== Bos taurus KANK2, KN motif and ankyrin repeat domain-containing protein 2 ==

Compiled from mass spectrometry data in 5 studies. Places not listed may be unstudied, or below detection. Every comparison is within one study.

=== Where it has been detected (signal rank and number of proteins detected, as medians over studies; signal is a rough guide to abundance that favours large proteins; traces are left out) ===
granulosa cells [#1400 of 4100 (1 study)]
myoblasts [#2100 of 4800 (1 study)]
testis [#2200 of 4400 (1 study)]
arcuate nucleus [#2400 of 4300 (1 study)]

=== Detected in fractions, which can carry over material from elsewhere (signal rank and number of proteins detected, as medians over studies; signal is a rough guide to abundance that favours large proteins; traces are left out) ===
ovarian cortex, decellularized extracellular matrix [#370 of 1900 (1 study)]
ovarian medulla, decellularized extracellular matrix [#420 of 2200 (1 study)]
endometrium, decellularized extracellular matrix [#400 of 1900 (1 study)]
oviduct, decellularized extracellular matrix [#500 of 2500 (1 study)]

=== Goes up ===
primary bovine myoblast lines derived from skeletal muscle and expanded in culture; conventional differentiation medium vs undifferentiated myoblasts in myoblast medium: 1.8x (n=2)